# vanin-like, Vanin-like protein 1 in Drosophila melanogaster

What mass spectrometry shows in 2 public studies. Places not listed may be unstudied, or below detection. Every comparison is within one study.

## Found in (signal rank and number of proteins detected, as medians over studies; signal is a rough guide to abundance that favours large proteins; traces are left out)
midgut  rank 480 of 2400 (1 study)

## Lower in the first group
P. entomophila infection (6 h) vs uninfected — dissected guts of adult male Drosophila melanogaster — 1.6-fold (n=5)
P. entomophila infection (16 h) vs uninfected — dissected guts of adult male Drosophila melanogaster — 1.9-fold (n=5)
P. entomophila infection (16 h) vs uninfected — dissected guts of adult female Drosophila melanogaster — 3.2-fold (n=5)
0 h RPF vs -4 h RPF — midguts of w1118 Drosophila melanogaster animals — 1.7-fold (n=4)